Mus musculus Pla2g4e (Cytosolic phospholipase A2 epsilon) [Q50L42]

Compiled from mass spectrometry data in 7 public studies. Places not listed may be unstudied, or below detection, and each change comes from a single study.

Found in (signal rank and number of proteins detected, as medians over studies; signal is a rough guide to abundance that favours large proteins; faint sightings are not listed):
  paw skin; rank 2700 of 6900 (2 studies, 2600 to 2800)
  soleus muscle; rank 2800 of 4800 (1 study)
  cerebral cortex; rank 5500 of 8600 (1 study)

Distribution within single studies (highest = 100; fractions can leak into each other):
  paw skin 100

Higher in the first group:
  Rbm20 knockout vs wild type — NP-40 soluble fraction of left ventricles of 14-17 week old mice — 1.4-fold (n=4)
  imiquimod with vehicle gel vs vehicle gel only — back skin of adult mice — 5.1-fold (n=6)

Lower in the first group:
  4 weeks vs 1 week of age — brain of C57BL/6J mice — quantified only in 1 week (n=9)
  zileuton vs vehicle gel, both with imiquimod — back skin of adult mice — 1.5-fold (n=6)
  cligosiban vs vehicle gel, both with imiquimod — back skin of adult mice — 1.9-fold (n=6)
  anti-IL-17RA antibody vs vehicle gel, both with imiquimod — back skin of adult mice — 1.7-fold (n=6)